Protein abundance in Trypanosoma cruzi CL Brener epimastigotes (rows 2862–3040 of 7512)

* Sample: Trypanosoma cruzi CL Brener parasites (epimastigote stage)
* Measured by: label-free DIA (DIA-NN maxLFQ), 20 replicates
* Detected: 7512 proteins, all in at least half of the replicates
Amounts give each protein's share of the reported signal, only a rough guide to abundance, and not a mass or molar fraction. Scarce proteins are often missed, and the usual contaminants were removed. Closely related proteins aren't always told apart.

{"rank": 2862, "gene": "Tc00.1047053508881.90", "protein": "Thioredoxin domain-containing protein", "amount (ppm)": 35, "found_in": "20/20"}
{"rank": 2863, "gene": "Tc00.1047053511867.100", "protein": "Uncharacterized protein", "amount (ppm)": 35, "found_in": "20/20"}
{"rank": 2864, "gene": "Tc00.1047053510719.140", "protein": "Macro domain-containing protein", "amount (ppm)": 35, "found_in": "20/20"}
{"rank": 2865, "gene": "Tc00.1047053507623.30", "protein": "Uncharacterized protein", "amount (ppm)": 35, "found_in": "20/20"}
{"rank": 2866, "gene": "Tc00.1047053509911.100", "protein": "Chaperone DnaJ protein, putative", "amount (ppm)": 35, "found_in": "20/20"}
{"rank": 2867, "gene": "Tc00.1047053510821.40", "protein": "Uncharacterized protein", "amount (ppm)": 35, "found_in": "20/20"}
{"rank": 2868, "gene": "Tc00.1047053509747.104", "protein": "Uncharacterized protein", "amount (ppm)": 35, "found_in": "20/20"}
{"rank": 2869, "gene": "Tc00.1047053508181.20", "protein": "6-phosphofructo-2-kinase/fructose-2, 6-biphosphatase, putative", "amount (ppm)": 35, "found_in": "20/20"}
{"rank": 2870, "gene": "Tc00.1047053509963.40", "protein": "Dispersed gene family protein 1 (DGF-1), putative", "amount (ppm)": 35, "found_in": "20/20"}
{"rank": 2871, "gene": "Tc00.1047053507207.19", "protein": "FtsJ cell division protein, putative", "amount (ppm)": 35, "found_in": "20/20"}
{"rank": 2872, "gene": "Tc00.1047053508555.50", "protein": "Calpain-like cysteine peptidase, putative", "amount (ppm)": 35, "found_in": "20/20"}
{"rank": 2873, "gene": "Tc00.1047053511827.20", "protein": "Abnormal spindle-like microcephaly-associated protein ASH domain-containing protein", "amount (ppm)": 35, "found_in": "20/20"}
{"rank": 2874, "gene": "Tc00.1047053504741.230", "protein": "Uncharacterized protein", "amount (ppm)": 34, "found_in": "20/20"}
{"rank": 2875, "gene": "Tc00.1047053511735.30", "protein": "Uncharacterized protein", "amount (ppm)": 34, "found_in": "20/20"}
{"rank": 2876, "gene": "Tc00.1047053511799.9", "protein": "Ribosome biogenesis protein BMS1/TSR1 C-terminal domain-containing protein", "amount (ppm)": 34, "found_in": "20/20"}
{"rank": 2877, "gene": "Tc00.1047053511277.480", "protein": "J domain-containing protein", "amount (ppm)": 34, "found_in": "20/20"}
{"rank": 2878, "gene": "Tc00.1047053508525.10", "protein": "Uncharacterized protein", "amount (ppm)": 34, "found_in": "20/20"}
{"rank": 2879, "gene": "JBP1B", "protein": "Thymine dioxygenase JBP1-B", "amount (ppm)": 34, "found_in": "20/20"}
{"rank": 2880, "gene": "Tc00.1047053503917.14", "protein": "Diphthine--ammonia ligase", "amount (ppm)": 34, "found_in": "20/20"}
{"rank": 2881, "gene": "Tc00.1047053511753.20", "protein": "Class I nuclease-like protein, putative", "amount (ppm)": 34, "found_in": "20/20"}
{"rank": 2882, "gene": "Tc00.1047053509455.70", "protein": "DNA polymerase delta subunit 2, putative", "amount (ppm)": 34, "found_in": "20/20"}
{"rank": 2883, "gene": "Tc00.1047053510755.70", "protein": "Pru domain-containing protein", "amount (ppm)": 34, "found_in": "20/20"}
{"rank": 2884, "gene": "Tc00.1047053509717.40", "protein": "Centrosomal protein POC5", "amount (ppm)": 34, "found_in": "20/20"}
{"rank": 2885, "gene": "Tc00.1047053507089.180", "protein": "MYND-type domain-containing protein", "amount (ppm)": 34, "found_in": "20/20"}
{"rank": 2886, "gene": "Tc00.1047053511813.20", "protein": "Ubiquitin-conjugating enzyme E2, putative", "amount (ppm)": 34, "found_in": "20/20"}
{"rank": 2887, "gene": "Tc00.1047053504215.20", "protein": "Glycosyltransferase, putative", "amount (ppm)": 34, "found_in": "20/20"}
{"rank": 2888, "gene": "Tc00.1047053503897.30", "protein": "ZC3H15/TMA46 family C-terminal domain-containing protein", "amount (ppm)": 34, "found_in": "20/20"}
{"rank": 2889, "gene": "Tc00.1047053510615.10", "protein": "Mitochondrial glycoprotein-like protein", "amount (ppm)": 34, "found_in": "20/20"}
{"rank": 2890, "gene": "Tc00.1047053511011.10", "protein": "Retrotransposon hot spot (RHS) protein, putative", "amount (ppm)": 34, "found_in": "20/20"}
{"rank": 2891, "gene": "Tc00.1047053508881.40", "protein": "Uncharacterized protein", "amount (ppm)": 34, "found_in": "20/20"}
{"rank": 2892, "gene": "Tc00.1047053508831.10", "protein": "Uncharacterized protein", "amount (ppm)": 34, "found_in": "20/20"}
{"rank": 2893, "gene": "Tc00.1047053508317.70", "protein": "Uncharacterized protein", "amount (ppm)": 34, "found_in": "20/20"}
{"rank": 2894, "gene": "Tc00.1047053508181.140", "protein": "inorganic diphosphatase", "amount (ppm)": 34, "found_in": "20/20"}
{"rank": 2895, "gene": "Tc00.1047053507583.40", "protein": "NLE domain-containing protein", "amount (ppm)": 34, "found_in": "20/20"}
{"rank": 2896, "gene": "Tc00.1047053510347.20", "protein": "ATP-grasp domain-containing protein", "amount (ppm)": 34, "found_in": "20/20"}
{"rank": 2897, "gene": "Tc00.1047053510001.20", "protein": "Nodulin-like domain-containing protein", "amount (ppm)": 34, "found_in": "20/20"}
{"rank": 2898, "gene": "Tc00.1047053510901.40", "protein": "Uncharacterized protein", "amount (ppm)": 34, "found_in": "20/20"}
{"rank": 2899, "gene": "Tc00.1047053508175.290", "protein": "Kinesin motor domain-containing protein", "amount (ppm)": 34, "found_in": "20/20"}
{"rank": 2900, "gene": "Tc00.1047053511277.220", "protein": "Abnormal spindle-like microcephaly-associated protein ASH domain-containing protein", "amount (ppm)": 34, "found_in": "20/20"}
{"rank": 2901, "gene": "Tc00.1047053506479.20", "protein": "Hikeshi-like C-terminal domain-containing protein", "amount (ppm)": 34, "found_in": "20/20"}
{"rank": 2902, "gene": "Tc00.1047053506679.160", "protein": "Intraflagellar transport protein 122 homolog", "amount (ppm)": 34, "found_in": "20/20"}
{"rank": 2903, "gene": "Tc00.1047053511633.60", "protein": "Structural maintenance of chromosomes protein", "amount (ppm)": 34, "found_in": "20/20"}
{"rank": 2904, "gene": "Tc00.1047053506275.70", "protein": "Tetratricopeptide SHNi-TPR domain-containing protein", "amount (ppm)": 34, "found_in": "20/20"}
{"rank": 2905, "gene": "Tc00.1047053506221.30", "protein": "protein-serine/threonine phosphatase", "amount (ppm)": 34, "found_in": "20/20"}
{"rank": 2906, "gene": "Tc00.1047053510121.170", "protein": "Calpain cysteine peptidase, putative", "amount (ppm)": 34, "found_in": "20/20"}
{"rank": 2907, "gene": "Tc00.1047053508153.1110", "protein": "Arginine N-methyltransferase, putative", "amount (ppm)": 34, "found_in": "20/20"}
{"rank": 2908, "gene": "Tc00.1047053503919.20", "protein": "Uncharacterized protein", "amount (ppm)": 34, "found_in": "20/20"}
{"rank": 2909, "gene": "Tc00.1047053511511.159", "protein": "Zinc-finger protein, putative", "amount (ppm)": 34, "found_in": "20/20"}
{"rank": 2910, "gene": "Tc00.1047053506925.100", "protein": "Secretory carrier-associated membrane protein", "amount (ppm)": 34, "found_in": "20/20"}
{"rank": 2911, "gene": "Tc00.1047053504153.170", "protein": "RRP12 HEAT domain-containing protein", "amount (ppm)": 34, "found_in": "20/20"}
{"rank": 2912, "gene": "Tc00.1047053509825.20", "protein": "Cilia- and flagella-associated protein 58 central coiled coil domain-containing protein", "amount (ppm)": 33, "found_in": "20/20"}
{"rank": 2913, "gene": "Tc00.1047053506753.80", "protein": "Leucine Rich repeat", "amount (ppm)": 33, "found_in": "20/20"}
{"rank": 2914, "gene": "Tc00.1047053504107.10", "protein": "Calpain-like cysteine peptidase, putative", "amount (ppm)": 33, "found_in": "20/20"}
{"rank": 2915, "gene": "Tc00.1047053506855.80", "protein": "V-type proton ATPase subunit H", "amount (ppm)": 33, "found_in": "20/20"}
{"rank": 2916, "gene": "Tc00.1047053509259.160", "protein": "Retrotransposon hot spot (RHS) protein, putative", "amount (ppm)": 33, "found_in": "20/20"}
{"rank": 2917, "gene": "Tc00.1047053511543.50", "protein": "Trafficking protein particle complex subunit", "amount (ppm)": 33, "found_in": "20/20"}
{"rank": 2918, "gene": "Tc00.1047053503987.10", "protein": "COP-coated vesicle membrane protein p24, putative", "amount (ppm)": 33, "found_in": "20/20"}
{"rank": 2919, "gene": "Tc00.1047053504253.20", "protein": "CTLH domain-containing protein", "amount (ppm)": 33, "found_in": "20/20"}
{"rank": 2920, "gene": "Tc00.1047053511907.110", "protein": "Fatty acid transporter protein-like, putative", "amount (ppm)": 33, "found_in": "20/20"}
{"rank": 2921, "gene": "Tc00.1047053509443.20", "protein": "Zn-finger protein, putative", "amount (ppm)": 33, "found_in": "20/20"}
{"rank": 2922, "gene": "Tc00.1047053511389.50", "protein": "Uncharacterized protein", "amount (ppm)": 33, "found_in": "20/20"}
{"rank": 2923, "gene": "Tc00.1047053506399.10", "protein": "AP complex subunit sigma", "amount (ppm)": 33, "found_in": "20/20"}
{"rank": 2924, "gene": "Tc00.1047053506739.60", "protein": "Flavin-containing monooxygenase", "amount (ppm)": 33, "found_in": "20/20"}
{"rank": 2925, "gene": "Tc00.1047053504147.150", "protein": "ATP-dependent RNA helicase", "amount (ppm)": 33, "found_in": "20/20"}
{"rank": 2926, "gene": "Tc00.1047053508027.120", "protein": "Zeta toxin domain-containing protein", "amount (ppm)": 33, "found_in": "20/20"}
{"rank": 2927, "gene": "Tc00.1047053511419.80", "protein": "Phosphatidylinositol-4-phosphate 5-kinase related", "amount (ppm)": 33, "found_in": "20/20"}
{"rank": 2928, "gene": "Tc00.1047053507011.90", "protein": "Uncharacterized protein", "amount (ppm)": 33, "found_in": "20/20"}
{"rank": 2929, "gene": "Tc00.1047053510005.41", "protein": "Retrotransposon hot spot (RHS) protein, putative", "amount (ppm)": 33, "found_in": "20/20"}
{"rank": 2930, "gene": "Tc00.1047053504933.30", "protein": "Uncharacterized protein", "amount (ppm)": 33, "found_in": "20/20"}
{"rank": 2931, "gene": "Tc00.1047053506529.640", "protein": "Uncharacterized protein", "amount (ppm)": 33, "found_in": "20/20"}
{"rank": 2932, "gene": "Tc00.1047053507949.4", "protein": "Cytidine triphosphate synthase, putative", "amount (ppm)": 33, "found_in": "20/20"}
{"rank": 2933, "gene": "Tc00.1047053507539.40", "protein": "PSP1 C-terminal domain-containing protein", "amount (ppm)": 33, "found_in": "20/20"}
{"rank": 2934, "gene": "Tc00.1047053509207.150", "protein": "Kinesin, putative", "amount (ppm)": 33, "found_in": "20/20"}
{"rank": 2935, "gene": "Tc00.1047053511111.50", "protein": "E2 ubiquitin-conjugating enzyme", "amount (ppm)": 33, "found_in": "20/20"}
{"rank": 2936, "gene": "Tc00.1047053508153.710", "protein": "PH domain-containing protein", "amount (ppm)": 33, "found_in": "20/20"}
{"rank": 2937, "gene": "Tc00.1047053510167.29", "protein": "Exosome complex exonuclease, putative", "amount (ppm)": 33, "found_in": "20/20"}
{"rank": 2938, "gene": "Tc00.1047053506247.30", "protein": "RNA editing complex protein MP63, putative", "amount (ppm)": 33, "found_in": "20/20"}
{"rank": 2939, "gene": "Tc00.1047053511571.49", "protein": "Nucleoside phosphatase, putative", "amount (ppm)": 33, "found_in": "20/20"}
{"rank": 2940, "gene": "Tc00.1047053511733.10", "protein": "Aldehyde dehydrogenase, putative", "amount (ppm)": 33, "found_in": "20/20"}
{"rank": 2941, "gene": "Tc00.1047053506529.120", "protein": "Uncharacterized protein", "amount (ppm)": 33, "found_in": "20/20"}
{"rank": 2942, "gene": "Tc00.1047053506859.30", "protein": "Uncharacterized protein", "amount (ppm)": 33, "found_in": "20/20"}
{"rank": 2943, "gene": "Tc00.1047053511807.220", "protein": "Uncharacterized protein", "amount (ppm)": 33, "found_in": "20/20"}
{"rank": 2944, "gene": "Tc00.1047053504057.160", "protein": "Cilia- and flagella-associated protein 418", "amount (ppm)": 33, "found_in": "20/20"}
{"rank": 2945, "gene": "Tc00.1047053510533.20", "protein": "Metallo-beta-lactamase domain-containing protein", "amount (ppm)": 33, "found_in": "20/20"}
{"rank": 2946, "gene": "Tc00.1047053509769.30", "protein": "Metal ion binding protein", "amount (ppm)": 33, "found_in": "20/20"}
{"rank": 2947, "gene": "Tc00.1047053506531.50", "protein": "Metacaspase, putative", "amount (ppm)": 33, "found_in": "20/20"}
{"rank": 2948, "gene": "Tc00.1047053511283.190", "protein": "U2 small nuclear ribonucleoprotein 40k Da, putative", "amount (ppm)": 33, "found_in": "20/20"}
{"rank": 2949, "gene": "Tc00.1047053509161.80", "protein": "Uncharacterized protein", "amount (ppm)": 33, "found_in": "20/20"}
{"rank": 2950, "gene": "Tc00.1047053506529.320", "protein": "Uncharacterized protein", "amount (ppm)": 33, "found_in": "20/20"}
{"rank": 2951, "gene": "Tc00.1047053508741.390", "protein": "GP-PDE domain-containing protein", "amount (ppm)": 33, "found_in": "20/20"}
{"rank": 2952, "gene": "Tc00.1047053506937.40", "protein": "Dynein heavy chain, putative", "amount (ppm)": 33, "found_in": "20/20"}
{"rank": 2953, "gene": "Tc00.1047053510763.100", "protein": "Trypanin-like protein, putative", "amount (ppm)": 33, "found_in": "20/20"}
{"rank": 2954, "gene": "Tc00.1047053509555.10", "protein": "Hemagluttinin family protein", "amount (ppm)": 33, "found_in": "20/20"}
{"rank": 2955, "gene": "Tc00.1047053508567.60", "protein": "Uncharacterized protein", "amount (ppm)": 33, "found_in": "20/20"}
{"rank": 2956, "gene": "Tc00.1047053507771.40", "protein": "Phosphoglycerate mutase, putative", "amount (ppm)": 33, "found_in": "20/20"}
{"rank": 2957, "gene": "Tc00.1047053511867.80", "protein": "Vacuolar iron transporter 1", "amount (ppm)": 33, "found_in": "20/20"}
{"rank": 2958, "gene": "Tc00.1047053506945.359", "protein": "Damage-specific DNA binding protein, putative", "amount (ppm)": 33, "found_in": "20/20"}
{"rank": 2959, "gene": "Tc00.1047053507659.10", "protein": "Band 7 domain-containing protein", "amount (ppm)": 33, "found_in": "20/20"}
{"rank": 2960, "gene": "Tc00.1047053507993.80", "protein": "Protein kinase, putative", "amount (ppm)": 33, "found_in": "20/20"}
{"rank": 2961, "gene": "Tc00.1047053508169.60", "protein": "Dolichol-phosphate mannosyltransferase subunit 1", "amount (ppm)": 33, "found_in": "20/20"}
{"rank": 2962, "gene": "Tc00.1047053511211.60", "protein": "Serine/threonine-protein phosphatase", "amount (ppm)": 33, "found_in": "20/20"}
{"rank": 2963, "gene": "Tc00.1047053507077.9", "protein": "Bms1-type G domain-containing protein", "amount (ppm)": 33, "found_in": "20/20"}
{"rank": 2964, "gene": "Tc00.1047053511277.340", "protein": "Uncharacterized protein", "amount (ppm)": 33, "found_in": "20/20"}
{"rank": 2965, "gene": "Tc00.1047053507513.100", "protein": "Uncharacterized protein", "amount (ppm)": 33, "found_in": "20/20"}
{"rank": 2966, "gene": "Arp3", "protein": "Actin-related protein 3", "amount (ppm)": 33, "found_in": "20/20"}
{"rank": 2967, "gene": "Tc00.1047053506479.39", "protein": "Serine/threonine protein phosphatase 2A regulatory subunit, putative", "amount (ppm)": 33, "found_in": "20/20"}
{"rank": 2968, "gene": "Tc00.1047053506985.10", "protein": "NAD-dependent epimerase/dehydratase domain-containing protein", "amount (ppm)": 33, "found_in": "20/20"}
{"rank": 2969, "gene": "Tc00.1047053504141.20", "protein": "Ribosomal protein L9 domain-containing protein", "amount (ppm)": 33, "found_in": "20/20"}
{"rank": 2970, "gene": "Tc00.1047053509231.39", "protein": "Zinc finger protein 2", "amount (ppm)": 33, "found_in": "20/20"}
{"rank": 2971, "gene": "Tc00.1047053474937.9", "protein": "Acetyl-CoA carboxylase, putative", "amount (ppm)": 33, "found_in": "20/20"}
{"rank": 2972, "gene": "Tc00.1047053507809.74", "protein": "Signal peptidase complex catalytic subunit SEC11", "amount (ppm)": 33, "found_in": "20/20"}
{"rank": 2973, "gene": "Tc00.1047053504059.20", "protein": "Transmembrane 9 superfamily member", "amount (ppm)": 33, "found_in": "20/20"}
{"rank": 2974, "gene": "Tc00.1047053511293.20", "protein": "RNA helicase", "amount (ppm)": 33, "found_in": "20/20"}
{"rank": 2975, "gene": "Tc00.1047053504867.90", "protein": "Glycerol-3-phosphate acyltransferase, putative", "amount (ppm)": 32, "found_in": "20/20"}
{"rank": 2976, "gene": "Tc00.1047053507927.30", "protein": "Antigen 2", "amount (ppm)": 32, "found_in": "20/20"}
{"rank": 2977, "gene": "Tc00.1047053506941.229", "protein": "Pre-mRNA cleavage complex II Clp1 protein, putative", "amount (ppm)": 32, "found_in": "20/20"}
{"rank": 2978, "gene": "Tc00.1047053511727.310", "protein": "Leucine-rich repeat-containing protein ODA7", "amount (ppm)": 32, "found_in": "20/20"}
{"rank": 2979, "gene": "Tc00.1047053503719.30", "protein": "CCDC81 HU domain-containing protein", "amount (ppm)": 32, "found_in": "20/20"}
{"rank": 2980, "gene": "Tc00.1047053506591.20", "protein": "U-box domain protein, putative", "amount (ppm)": 32, "found_in": "19/20"}
{"rank": 2981, "gene": "Tc00.1047053507013.30", "protein": "Dynein light chain", "amount (ppm)": 32, "found_in": "20/20"}
{"rank": 2982, "gene": "Tc00.1047053508815.170", "protein": "Protein kinase, putative", "amount (ppm)": 32, "found_in": "20/20"}
{"rank": 2983, "gene": "Tc00.1047053507491.130", "protein": "Methyltransferase type 11 domain-containing protein", "amount (ppm)": 32, "found_in": "20/20"}
{"rank": 2984, "gene": "Tc00.1047053506435.270", "protein": "Acyltransferase, putative", "amount (ppm)": 32, "found_in": "20/20"}
{"rank": 2985, "gene": "Tc00.1047053508543.40", "protein": "Uncharacterized protein", "amount (ppm)": 32, "found_in": "16/20"}
{"rank": 2986, "gene": "Tc00.1047053511627.100", "protein": "RNA polymerase II-associated protein 3", "amount (ppm)": 32, "found_in": "20/20"}
{"rank": 2987, "gene": "Tc00.1047053506925.470", "protein": "Heat shock protein DnaJ, putative", "amount (ppm)": 32, "found_in": "20/20"}
{"rank": 2988, "gene": "Tc00.1047053509011.90", "protein": "Lipase, putative", "amount (ppm)": 32, "found_in": "20/20"}
{"rank": 2989, "gene": "Tc00.1047053507807.10", "protein": "VWFA domain-containing protein", "amount (ppm)": 32, "found_in": "20/20"}
{"rank": 2990, "gene": "Tc00.1047053507681.70", "protein": "Uncharacterized protein", "amount (ppm)": 32, "found_in": "20/20"}
{"rank": 2991, "gene": "Tc00.1047053511587.100", "protein": "Retrotransposon hot spot (RHS) protein, putative", "amount (ppm)": 32, "found_in": "20/20"}
{"rank": 2992, "gene": "Tc00.1047053510579.30", "protein": "Pescadillo homolog", "amount (ppm)": 32, "found_in": "19/20"}
{"rank": 2993, "gene": "Tc00.1047053511821.50", "protein": "Uncharacterized protein", "amount (ppm)": 32, "found_in": "20/20"}
{"rank": 2994, "gene": "Tc00.1047053508303.10", "protein": "Alanine racemase 2, putative", "amount (ppm)": 32, "found_in": "20/20"}
{"rank": 2995, "gene": "Tc00.1047053510303.70", "protein": "ODAD1 central coiled coil region domain-containing protein", "amount (ppm)": 32, "found_in": "20/20"}
{"rank": 2996, "gene": "Tc00.1047053510997.10", "protein": "3-dehydrosphinganine reductase", "amount (ppm)": 32, "found_in": "20/20"}
{"rank": 2997, "gene": "Tc00.1047053503757.20", "protein": "CCDC81 HU domain-containing protein", "amount (ppm)": 32, "found_in": "20/20"}
{"rank": 2998, "gene": "Tc00.1047053509967.30", "protein": "aspartate--tRNA ligase", "amount (ppm)": 32, "found_in": "20/20"}
{"rank": 2999, "gene": "Tc00.1047053508173.84", "protein": "Uncharacterized protein", "amount (ppm)": 32, "found_in": "20/20"}
{"rank": 3000, "gene": "Tc00.1047053506529.130", "protein": "Uncharacterized protein", "amount (ppm)": 32, "found_in": "20/20"}
{"rank": 3001, "gene": "Tc00.1047053506885.110", "protein": "Uncharacterized protein", "amount (ppm)": 32, "found_in": "20/20"}
{"rank": 3002, "gene": "Tc00.1047053509799.60", "protein": "Uncharacterized protein", "amount (ppm)": 32, "found_in": "20/20"}
{"rank": 3003, "gene": "Tc00.1047053504797.10", "protein": "Acidocalcisomal exopolyphosphatase, putative", "amount (ppm)": 32, "found_in": "20/20"}
{"rank": 3004, "gene": "Tc00.1047053504231.10", "protein": "Transmembrane protein", "amount (ppm)": 32, "found_in": "20/20"}
{"rank": 3005, "gene": "Tc00.1047053506789.340", "protein": "Uncharacterized protein", "amount (ppm)": 32, "found_in": "20/20"}
{"rank": 3006, "gene": "Tc00.1047053508647.180", "protein": "GOLD domain-containing protein", "amount (ppm)": 32, "found_in": "20/20"}
{"rank": 3007, "gene": "Tc00.1047053508179.30", "protein": "Cilia- and flagella-associated protein 58 central coiled coil domain-containing protein", "amount (ppm)": 32, "found_in": "20/20"}
{"rank": 3008, "gene": "Tc00.1047053504769.70", "protein": "HECT domain-containing protein", "amount (ppm)": 32, "found_in": "20/20"}
{"rank": 3009, "gene": "Tc00.1047053509599.180", "protein": "Uncharacterized protein", "amount (ppm)": 32, "found_in": "20/20"}
{"rank": 3010, "gene": "Tc00.1047053506789.240", "protein": "Uncharacterized protein", "amount (ppm)": 32, "found_in": "20/20"}
{"rank": 3011, "gene": "Tc00.1047053504069.53", "protein": "Proteasome subunit alpha type", "amount (ppm)": 32, "found_in": "20/20"}
{"rank": 3012, "gene": "Tc00.1047053511773.110", "protein": "Retrotransposon hot spot (RHS) protein, putative", "amount (ppm)": 32, "found_in": "20/20"}
{"rank": 3013, "gene": "Tc00.1047053506213.40", "protein": "Leucine-rich repeat protein (LRRP)", "amount (ppm)": 32, "found_in": "20/20"}
{"rank": 3014, "gene": "Tc00.1047053506419.40", "protein": "RING-type domain-containing protein", "amount (ppm)": 32, "found_in": "20/20"}
{"rank": 3015, "gene": "Tc00.1047053504449.30", "protein": "Cyclic nucleotide-binding domain-containing protein", "amount (ppm)": 32, "found_in": "20/20"}
{"rank": 3016, "gene": "Tc00.1047053508961.20", "protein": "EMG1/NEP1 methyltransferase", "amount (ppm)": 32, "found_in": "20/20"}
{"rank": 3017, "gene": "Tc00.1047053511277.130", "protein": "Uncharacterized protein", "amount (ppm)": 32, "found_in": "20/20"}
{"rank": 3018, "gene": "Tc00.1047053509055.20", "protein": "Transmembrane protein", "amount (ppm)": 32, "found_in": "20/20"}
{"rank": 3019, "gene": "Tc00.1047053503987.4", "protein": "Ras-related protein rab-2a, putative", "amount (ppm)": 32, "found_in": "20/20"}
{"rank": 3020, "gene": "Tc00.1047053506775.180", "protein": "Uncharacterized protein", "amount (ppm)": 32, "found_in": "20/20"}
{"rank": 3021, "gene": "Tc00.1047053504881.20", "protein": "Peroxisomal membrane protein PEX16", "amount (ppm)": 32, "found_in": "20/20"}
{"rank": 3022, "gene": "Tc00.1047053510525.50", "protein": "IQ motif and ubiquitin-like domain-containing protein", "amount (ppm)": 32, "found_in": "20/20"}
{"rank": 3023, "gene": "Tc00.1047053506123.60", "protein": "Leucine-rich repeat protein (LRRP)", "amount (ppm)": 32, "found_in": "20/20"}
{"rank": 3024, "gene": "Tc00.1047053510513.50", "protein": "HIT domain-containing protein", "amount (ppm)": 32, "found_in": "20/20"}
{"rank": 3025, "gene": "Tc00.1047053508719.9", "protein": "Uncharacterized protein", "amount (ppm)": 32, "found_in": "20/20"}
{"rank": 3026, "gene": "Tc00.1047053511659.9", "protein": "Uncharacterized protein", "amount (ppm)": 32, "found_in": "20/20"}
{"rank": 3027, "gene": "Tc00.1047053506795.70", "protein": "Uncharacterized protein", "amount (ppm)": 32, "found_in": "20/20"}
{"rank": 3028, "gene": "Tc00.1047053511733.120", "protein": "Fas-binding factor 1 C-terminal domain-containing protein", "amount (ppm)": 32, "found_in": "20/20"}
{"rank": 3029, "gene": "Tc00.1047053511439.100", "protein": "p-nitrophenylphosphatase, putative", "amount (ppm)": 32, "found_in": "20/20"}
{"rank": 3030, "gene": "Tc00.1047053506529.460", "protein": "Cdc23 domain-containing protein", "amount (ppm)": 32, "found_in": "20/20"}
{"rank": 3031, "gene": "Tc00.1047053504147.90", "protein": "Uncharacterized protein", "amount (ppm)": 32, "found_in": "20/20"}
{"rank": 3032, "gene": "Tc00.1047053509179.20", "protein": "Macro domain-containing protein", "amount (ppm)": 32, "found_in": "20/20"}
{"rank": 3033, "gene": "Tc00.1047053511295.40", "protein": "tRNA pseudouridine synthase A-like protein, putative", "amount (ppm)": 32, "found_in": "20/20"}
{"rank": 3034, "gene": "Tc00.1047053503957.20", "protein": "Retrotransposon hot spot (RHS) protein, putative", "amount (ppm)": 32, "found_in": "20/20"}
{"rank": 3035, "gene": "Tc00.1047053507093.63", "protein": "RRM domain-containing protein", "amount (ppm)": 31, "found_in": "20/20"}
{"rank": 3036, "gene": "Tc00.1047053510531.10", "protein": "UDP-galactose transporter", "amount (ppm)": 31, "found_in": "20/20"}
{"rank": 3037, "gene": "Tc00.1047053511725.210", "protein": "Septum formation protein MAF", "amount (ppm)": 31, "found_in": "20/20"}
{"rank": 3038, "gene": "Tc00.1047053511249.80", "protein": "Thioredoxin-like fold domain-containing protein", "amount (ppm)": 31, "found_in": "20/20"}
{"rank": 3039, "gene": "Tc00.1047053511511.150", "protein": "sphinganine-1-phosphate aldolase", "amount (ppm)": 31, "found_in": "20/20"}
{"rank": 3040, "gene": "Tc00.1047053511727.100", "protein": "Protein phosphatase methylesterase 1", "amount (ppm)": 31, "found_in": "20/20"}